**LOC100784817 (NAD-dependent epimerase/dehydratase domain-containing protein) in Glycine max**

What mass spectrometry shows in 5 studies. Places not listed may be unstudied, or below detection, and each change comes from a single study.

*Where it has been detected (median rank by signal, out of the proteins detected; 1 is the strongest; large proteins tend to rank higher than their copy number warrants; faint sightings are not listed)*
alternative protein food | #1400 of 4300 (1 study)
seed | #1500 of 3500 (1 study)
radicle | #1900 of 3100 (1 study)
leaf | #3400 of 7200 (1 study)
root | #3000 of 5500 (1 study)

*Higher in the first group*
flooding (2 days) vs non-flooded, in mutant line [roots including hypocotyl of 4-day-old soybean seedlings, flooding-tolerant mutant line]: 1.6-fold (n=3)